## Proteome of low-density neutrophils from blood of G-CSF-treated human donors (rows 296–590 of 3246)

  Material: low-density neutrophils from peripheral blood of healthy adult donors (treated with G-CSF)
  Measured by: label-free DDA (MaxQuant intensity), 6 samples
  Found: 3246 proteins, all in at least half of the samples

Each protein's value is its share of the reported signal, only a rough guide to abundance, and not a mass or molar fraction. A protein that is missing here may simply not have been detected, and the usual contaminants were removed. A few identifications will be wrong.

Histone H2A.V (H2AZ2/H2AZ1): 640 ppm; Exportin-1 (XPO1): 640 ppm; Protein RCC2 (RCC2): 640 ppm; Coactosin-like protein (COTL1): 640 ppm; Coatomer subunit beta (COPB1): 630 ppm; Cytoskeleton-associated protein 4 (CKAP4): 630 ppm; 1,4-alpha-glucan-branching enzyme (GBE1): 630 ppm; Heterogeneous nuclear ribonucleoprotein R (HNRNPR): 630 ppm; RNA-binding protein FUS (FUS): 630 ppm; Neurobeachin-like protein 2 (NBEAL2): 630 ppm; Resistin (RETN): 630 ppm; Small ribosomal subunit protein eS25 (RPS25): 630 ppm; Splicing factor 3B subunit 1 (SF3B1): 630 ppm; Small ribosomal subunit protein uS15 (RPS13): 620 ppm; ERO1-like protein alpha (ERO1A): 620 ppm; Large ribosomal subunit protein uL6 (RPL9): 620 ppm; CD177 antigen (CD177): 620 ppm; T-complex protein 1 subunit beta (CCT2): 620 ppm; Large ribosomal subunit protein eL24 (RPL24): 620 ppm; CD63 antigen (CD63): 620 ppm.
Far upstream element-binding protein 1 (FUBP1): 620 ppm; Eukaryotic translation initiation factor 3 subunit A (EIF3A): 620 ppm; Alpha-soluble NSF attachment protein (NAPA): 620 ppm; Large ribosomal subunit protein eL13 (RPL13): 620 ppm; Very long-chain specific acyl-CoA dehydrogenase, mitochondrial (ACADVL): 620 ppm; Alanine--tRNA ligase, cytoplasmic (AARS1): 610 ppm; Endoplasmic reticulum resident protein 44 (ERP44): 610 ppm; AP-1 complex subunit beta-1 (AP1B1): 610 ppm; Non-POU domain-containing octamer-binding protein (NONO): 610 ppm; Arginase-1 (ARG1): 610 ppm; Small ribosomal subunit protein eS6 (RPS6): 610 ppm; Peptidoglycan recognition protein 1 (PGLYRP1): 610 ppm; Syntaxin-binding protein 2 (STXBP2): 600 ppm; Serine/threonine-protein phosphatase 2A 65 kDa regulatory subunit A alpha isoform (PPP2R1A): 600 ppm; Interleukin enhancer-binding factor 2 (ILF2): 600 ppm; Beta-adrenergic receptor kinase 1 (GRK2): 600 ppm; Small ribosomal subunit protein uS17 (RPS11): 600 ppm; Far upstream element-binding protein 2 (KHSRP): 600 ppm; Nucleolar RNA helicase 2 (DDX21): 590 ppm; Actin, alpha cardiac muscle 1 (ACTC1/ACTA1): 590 ppm.
Heterogeneous nuclear ribonucleoprotein Q (SYNCRIP): 590 ppm; Macrophage-capping protein (CAPG): 590 ppm; Ubiquitin-conjugating enzyme E2 N (UBE2N): 590 ppm; Rho GDP-dissociation inhibitor 1 (ARHGDIA): 580 ppm; Histone-binding protein RBBP4 (RBBP4): 580 ppm; Leucine-rich repeat flightless-interacting protein 1 (LRRFIP1): 580 ppm; Thioredoxin domain-containing protein 5 (TXNDC5): 580 ppm; Large ribosomal subunit protein uL15 (RPL27A): 570 ppm; Large ribosomal subunit protein uL11 (RPL12): 570 ppm; Sortilin-related receptor (SORL1): 570 ppm; Protein diaphanous homolog 1 (DIAPH1): 570 ppm; Inosine-5'-monophosphate dehydrogenase 2 (IMPDH2): 570 ppm; Lupus La protein (SSB): 570 ppm; DNA replication licensing factor MCM3 (MCM3): 570 ppm; Apoptosis-associated speck-like protein containing a CARD (PYCARD): 560 ppm; Protein kinase C delta type (PRKCD): 560 ppm; DNA replication licensing factor MCM5 (MCM5): 560 ppm; Heterogeneous nuclear ribonucleoprotein F (HNRNPF): 560 ppm; Ras-related protein Rab-11B (RAB11B/RAB11A): 560 ppm; Exportin-2 (CSE1L): 550 ppm.
Adenylosuccinate synthetase isozyme 2 (ADSS2): 550 ppm; Leucine--tRNA ligase, cytoplasmic (LARS1): 550 ppm; DNA replication licensing factor MCM2 (MCM2): 550 ppm; Glycogenin-1 (GYG1): 540 ppm; Solute carrier family 25 member 3 (SLC25A3): 540 ppm; Cullin-associated NEDD8-dissociated protein 1 (CAND1): 540 ppm; DNA damage-binding protein 1 (DDB1): 540 ppm; Mitogen-activated protein kinase 14 (MAPK14): 540 ppm; Matrin-3 (MATR3): 540 ppm; Eukaryotic translation initiation factor 5A-1 (EIF5A/EIF5AL1): 540 ppm; Lysosome-associated membrane glycoprotein 2 (LAMP2): 540 ppm; Large ribosomal subunit protein eL22 (RPL22): 540 ppm; Aspartate--tRNA ligase, cytoplasmic (DARS1): 530 ppm; Prohibitin 1 (PHB1): 530 ppm; Large ribosomal subunit protein eL14 (RPL14): 530 ppm; ATP-dependent RNA helicase DDX3X (DDX3X): 530 ppm; Coatomer subunit gamma-1 (COPG1): 530 ppm; T-complex protein 1 subunit eta (CCT7): 530 ppm; Aldehyde dehydrogenase, mitochondrial (ALDH2): 520 ppm; Acidic leucine-rich nuclear phosphoprotein 32 family member E (ANP32E): 520 ppm.
Transcription intermediary factor 1-beta (TRIM28): 520 ppm; Eukaryotic translation initiation factor 4 gamma 1 (EIF4G1): 520 ppm; Dolichyl-diphosphooligosaccharide--protein glycosyltransferase 48 kDa subunit (DDOST): 520 ppm; Unconventional myosin-XVIIIa (MYO18A): 520 ppm; Heterochromatin protein 1-binding protein 3 (HP1BP3): 520 ppm; DNA replication licensing factor MCM7 (MCM7): 520 ppm; Copine-1 (CPNE1): 520 ppm; Small nuclear ribonucleoprotein Sm D3 (SNRPD3): 520 ppm; Proteasome subunit alpha type-7 (PSMA7): 520 ppm; Eukaryotic initiation factor 4A-III (EIF4A3): 510 ppm; Polypyrimidine tract-binding protein 1 (PTBP1): 510 ppm; Phosphopentomutase (PGM2): 510 ppm; Heat shock 70 kDa protein 6 (HSPA6/HSPA7): 510 ppm; Plectin (PLEC): 510 ppm; Eukaryotic translation initiation factor 3 subunit C (EIF3C/EIF3CL): 510 ppm; Prohibitin-2 (PHB2): 500 ppm; Prostaglandin E synthase 3 (PTGES3): 500 ppm; Ezrin (EZR): 500 ppm; Serine hydroxymethyltransferase, mitochondrial (SHMT2): 500 ppm; 116 kDa U5 small nuclear ribonucleoprotein component (EFTUD2): 500 ppm.
Tyrosine-protein kinase HCK (HCK): 500 ppm; Large ribosomal subunit protein uL13 (RPL13A/RPL13AP3): 490 ppm; Rho-related GTP-binding protein RhoG (RHOG): 490 ppm; Ras-related protein Rab-5C (RAB5C): 490 ppm; Aconitate hydratase, mitochondrial (ACO2): 490 ppm; Actin-related protein 2/3 complex subunit 5 (ARPC5): 490 ppm; Lysosomal protective protein (CTSA): 490 ppm; Flotillin-2 (FLOT2): 490 ppm; Acidic leucine-rich nuclear phosphoprotein 32 family member B (ANP32B): 490 ppm; Twinfilin-2 (TWF2): 480 ppm; Cell division control protein 42 homolog (CDC42): 480 ppm; Isocitrate dehydrogenase [NADP] cytoplasmic (IDH1): 480 ppm; Large ribosomal subunit protein eL27 (RPL27): 480 ppm; Proteasome subunit alpha type-6 (PSMA6): 480 ppm; Protein unc-13 homolog D (UNC13D): 480 ppm; Small ribosomal subunit protein eS17 (RPS17): 480 ppm; ATP synthase peripheral stalk subunit OSCP, mitochondrial (ATP5PO): 480 ppm; Hsc70-interacting protein (ST13/ST13P5/ST13P4): 480 ppm; Trifunctional enzyme subunit beta, mitochondrial (HADHB): 470 ppm; Calcium-binding protein 39 (CAB39): 470 ppm.
Guanine nucleotide-binding protein G(I)/G(S)/G(T) subunit beta-1 (GNB1): 470 ppm; 26S proteasome non-ATPase regulatory subunit 2 (PSMD2): 470 ppm; Protein-arginine deiminase type-2 (PADI2): 470 ppm; Calcyclin-binding protein (CACYBP): 470 ppm; Reticulon-4 (RTN4): 460 ppm; Small ribosomal subunit protein uS8 (RPS15A): 460 ppm; Heterogeneous nuclear ribonucleoprotein U-like protein 2 (HNRNPUL2): 460 ppm; Deoxyuridine 5'-triphosphate nucleotidohydrolase, mitochondrial (DUT): 460 ppm; DNA replication licensing factor MCM4 (MCM4): 460 ppm; Protein S100-P (S100P): 460 ppm; V-type proton ATPase catalytic subunit A (ATP6V1A): 460 ppm; Lamin-B2 (LMNB2): 450 ppm; Coatomer subunit delta (ARCN1): 450 ppm; Mitogen-activated protein kinase 1 (MAPK1): 450 ppm; Thioredoxin-dependent peroxide reductase, mitochondrial (PRDX3): 450 ppm; Bifunctional phosphoribosylaminoimidazole carboxylase/phosphoribosylaminoimidazole succinocarboxamide synthetase (PAICS): 450 ppm; Cystatin-F (CST7): 450 ppm; Albumin (ALB): 450 ppm; Drebrin-like protein (DBNL): 440 ppm; 26S proteasome non-ATPase regulatory subunit 13 (PSMD13): 440 ppm.
Valine--tRNA ligase (VARS1): 440 ppm; Ribosomal protein uL24-like (RPL26L1/RPL26): 440 ppm; Eukaryotic translation initiation factor 3 subunit E (EIF3E): 440 ppm; CYFIP-related Rac1 interactor B (CYRIB): 440 ppm; Small ribosomal subunit protein eS10 (RPS10-NUDT3): 440 ppm; Cytoplasmic FMR1-interacting protein 2 (CYFIP2): 440 ppm; Large ribosomal subunit protein uL5 (RPL11): 440 ppm; Structural maintenance of chromosomes protein 3 (SMC3): 440 ppm; Proteasome activator complex subunit 2 (PSME2): 440 ppm; Cytochrome c oxidase subunit 4 isoform 1, mitochondrial (COX4I1): 440 ppm; ATP-dependent RNA helicase DHX15 (DHX15): 430 ppm; Serine/arginine-rich splicing factor 7 (SRSF7): 430 ppm; Glutamine--tRNA ligase (QARS1): 430 ppm; Sorting nexin-3 (SNX3): 430 ppm; Small ribosomal subunit protein uS11 (RPS14): 420 ppm; Translocon-associated protein subunit delta (SSR4): 420 ppm; Large ribosomal subunit protein uL22 (RPL17): 420 ppm; Alkyldihydroxyacetonephosphate synthase, peroxisomal (AGPS): 420 ppm; RNA-binding protein EWS (EWSR1): 420 ppm; Small ribosomal subunit protein eS19 (RPS19): 420 ppm.
Golgi-associated plant pathogenesis-related protein 1 (GLIPR2): 420 ppm; Heterogeneous nuclear ribonucleoprotein A/B (HNRNPAB): 420 ppm; Nucleobindin-2 (NUCB2): 420 ppm; Neutrophil cytosol factor 4 (NCF4): 420 ppm; Glutathione reductase, mitochondrial (GSR): 420 ppm; Structural maintenance of chromosomes protein 1A (SMC1A): 410 ppm; HLA class I histocompatibility antigen, C alpha chain (HLA-C): 410 ppm; Small ribosomal subunit protein uS7 (RPS5): 410 ppm; Osteoclast-stimulating factor 1 (OSTF1): 410 ppm; Gamma-interferon-inducible protein 16 (IFI16): 410 ppm; Large ribosomal subunit protein eL20 (RPL18A): 410 ppm; Protein Niban 1 (NIBAN1): 410 ppm; V-type proton ATPase subunit B, brain isoform (ATP6V1B2): 410 ppm; Fructose-bisphosphate aldolase C (ALDOC): 410 ppm; Elongation factor 1-beta (EEF1B2): 410 ppm; Dolichyl-diphosphooligosaccharide--protein glycosyltransferase subunit STT3A (STT3A): 410 ppm; RNA-splicing ligase RtcB homolog (RTCB): 410 ppm; Puromycin-sensitive aminopeptidase (NPEPPS): 400 ppm; Delta(14)-sterol reductase LBR (LBR): 400 ppm; Proteasome subunit alpha type-4 (PSMA4): 400 ppm.
Large ribosomal subunit protein eL31 (RPL31): 400 ppm; Large ribosomal subunit protein eL19 (RPL19): 400 ppm; Calpain small subunit 1 (CAPNS1): 400 ppm; Proteasome subunit alpha type-1 (PSMA1): 400 ppm; Microtubule-associated protein RP/EB family member 1 (MAPRE1): 400 ppm; Matrix metalloproteinase-9 (MMP9): 400 ppm; Protein transport protein Sec31A (SEC31A): 400 ppm; ATP synthase F(1) complex subunit gamma, mitochondrial (ATP5F1C): 400 ppm; Vesicle-fusing ATPase (NSF): 400 ppm; Glycogen [starch] synthase, muscle (GYS1): 400 ppm; General vesicular transport factor p115 (USO1): 400 ppm; Endoplasmic reticulum aminopeptidase 1 (ERAP1): 390 ppm; NAD-dependent malic enzyme, mitochondrial (ME2): 390 ppm; Carnitine O-palmitoyltransferase 1, liver isoform (CPT1A): 390 ppm; Thioredoxin-related transmembrane protein 1 (TMX1): 390 ppm; ATP-dependent 6-phosphofructokinase, liver type (PFKL): 390 ppm; Nicotinamide phosphoribosyltransferase (NAMPT): 390 ppm; Rho guanine nucleotide exchange factor 2 (ARHGEF2): 380 ppm; Splicing factor 3B subunit 3 (SF3B3): 380 ppm; Ficolin-1 (FCN1): 380 ppm.
Growth factor receptor-bound protein 2 (GRB2): 380 ppm; Nucleosome assembly protein 1-like 1 (NAP1L1): 380 ppm; Signal transducer and activator of transcription 5B (STAT5B): 380 ppm; Eukaryotic translation initiation factor 2 subunit 1 (EIF2S1): 380 ppm; Tryptophan--tRNA ligase, cytoplasmic (WARS1): 380 ppm; Large ribosomal subunit protein uL2 (RPL8): 380 ppm; Splicing factor U2AF 65 kDa subunit (U2AF2): 380 ppm; Torsin-1A-interacting protein 1 (TOR1AIP1): 380 ppm; Ran-specific GTPase-activating protein (RANBP1): 370 ppm; Mitotic checkpoint protein BUB3 (BUB3): 370 ppm; Neutrophil cytosol factor 2 (NCF2): 370 ppm; Myeloid-derived growth factor (MYDGF): 370 ppm; 1-phosphatidylinositol 4,5-bisphosphate phosphodiesterase gamma-2 (PLCG2): 370 ppm; Extended synaptotagmin-1 (ESYT1): 370 ppm; 26S proteasome regulatory subunit 7 (PSMC2): 370 ppm; Protein-tyrosine kinase 2-beta (PTK2B): 360 ppm; Serine/threonine-protein kinase PAK 2 (PAK2): 360 ppm; C-1-tetrahydrofolate synthase, cytoplasmic (MTHFD1): 360 ppm; Fatty acid-binding protein 5 (FABP5): 360 ppm; Proteasome subunit alpha type-5 (PSMA5): 360 ppm.
Glycine--tRNA ligase (GARS1): 360 ppm; Isoleucine--tRNA ligase, cytoplasmic (IARS1): 360 ppm; Surfeit locus protein 4 (SURF4): 360 ppm; Small nuclear ribonucleoprotein-associated proteins B and B' (SNRPB/SNRPN): 360 ppm; Reticulon-3 (RTN3): 360 ppm; Phosphatidylethanolamine-binding protein 1 (PEBP1): 360 ppm; THO complex subunit 4 (ALYREF): 360 ppm; ATP synthase peripheral stalk subunit d, mitochondrial (ATP5PD): 360 ppm; Transportin-1 (TNPO1): 360 ppm; Sterol carrier protein 2 (SCP2): 360 ppm; Mesencephalic astrocyte-derived neurotrophic factor (MANF): 350 ppm; Y-box-binding protein 1 (YBX1): 350 ppm; Sorting nexin-1 (SNX1): 350 ppm; Heterogeneous nuclear ribonucleoprotein U-like protein 1 (HNRNPUL1): 350 ppm; Protein LYRIC (MTDH): 350 ppm; Small nuclear ribonucleoprotein Sm D2 (SNRPD2): 350 ppm; Cytochrome b-c1 complex subunit 2, mitochondrial (UQCRC2): 350 ppm; 26S proteasome regulatory subunit 10B (PSMC6): 350 ppm; Poly(rC)-binding protein 2 (PCBP2): 350 ppm; Cytochrome b-c1 complex subunit 1, mitochondrial (UQCRC1): 350 ppm.
Eukaryotic translation initiation factor 4 gamma 2 (EIF4G2): 350 ppm; Small ribosomal subunit protein uS10 (RPS20): 350 ppm; Hsp90 co-chaperone Cdc37 (CDC37): 340 ppm; GDH/6PGL endoplasmic bifunctional protein (H6PD): 340 ppm; Protein S100-A12 (S100A12): 340 ppm; Lymphocyte-specific protein 1 (LSP1): 340 ppm; Polyunsaturated fatty acid 5-lipoxygenase (ALOX5): 340 ppm; B-cell receptor-associated protein 31 (BCAP31): 340 ppm; Catechol O-methyltransferase (COMT): 340 ppm; Non-secretory ribonuclease (RNASE2): 340 ppm; Chitinase-3-like protein 1 (CHI3L1): 340 ppm; DNA topoisomerase 1 (TOP1): 340 ppm; Serine--tRNA ligase, cytoplasmic (SARS1): 340 ppm; Rho GTPase-activating protein 1 (ARHGAP1): 340 ppm; Lysophosphatidylcholine acyltransferase 2 (LPCAT2): 340 ppm; Lysosome-associated membrane glycoprotein 1 (LAMP1): 340 ppm; Translationally-controlled tumor protein (TPT1): 330 ppm; Large ribosomal subunit protein uL14 (RPL23): 330 ppm; Lamina-associated polypeptide 2, isoforms beta/gamma (TMPO): 330 ppm; Histone H1.10 (H1-10): 330 ppm.
Ubiquitin carboxyl-terminal hydrolase 5 (USP5): 330 ppm; Eukaryotic translation initiation factor 3 subunit L (EIF3L): 330 ppm; Nuclear autoantigenic sperm protein (NASP): 330 ppm; Brefeldin A-inhibited guanine nucleotide-exchange protein 1 (ARFGEF1): 330 ppm; Dynamin-2 (DNM2): 330 ppm; Importin-5 (IPO5): 320 ppm; GMP synthase [glutamine-hydrolyzing] (GMPS): 320 ppm; SWI/SNF-related matrix-associated actin-dependent regulator of chromatin subfamily A member 5 (SMARCA5): 320 ppm; Proteasome activator complex subunit 3 (PSME3): 320 ppm; Heterogeneous nuclear ribonucleoprotein H3 (HNRNPH3): 320 ppm; Histone deacetylase 1 (HDAC1): 320 ppm; Ubiquitin thioesterase OTUB1 (OTUB1): 320 ppm; Acetyl-CoA acetyltransferase, mitochondrial (ACAT1): 320 ppm; Eukaryotic translation initiation factor 2 subunit 3 (EIF2S3/EIF2S3B): 320 ppm; ADP-ribosylation factor-like protein 8B (ARL8B): 320 ppm; Asparagine--tRNA ligase, cytoplasmic (NARS1): 320 ppm; Splicing factor 3A subunit 1 (SF3A1): 320 ppm; Dedicator of cytokinesis protein 8 (DOCK8): 310 ppm; Large ribosomal subunit protein uL29 (RPL35): 310 ppm; Nuclear migration protein nudC (NUDC): 310 ppm.
Small ribosomal subunit protein eS26 (RPS26/RPS26P11): 310 ppm; AMP deaminase 3 (AMPD3): 310 ppm; Glutaredoxin-1 (GLRX): 310 ppm; Annexin A7 (ANXA7): 310 ppm; Formin-like protein 1 (FMNL1): 310 ppm; Peroxisomal multifunctional enzyme type 2 (HSD17B4): 310 ppm; Dipeptidyl peptidase 1 (CTSC): 310 ppm; Proliferation marker protein Ki-67 (MKI67): 310 ppm; Pleckstrin (PLEK): 310 ppm; Large ribosomal subunit protein eL28 (RPL28): 300 ppm; Serpin B6 (SERPINB6): 300 ppm; SUN domain-containing protein 2 (SUN2): 300 ppm; Bifunctional purine biosynthesis protein ATIC (ATIC): 300 ppm; Glutamate dehydrogenase 1, mitochondrial (GLUD1/GLUD2): 300 ppm; Protein DEK (DEK): 300 ppm.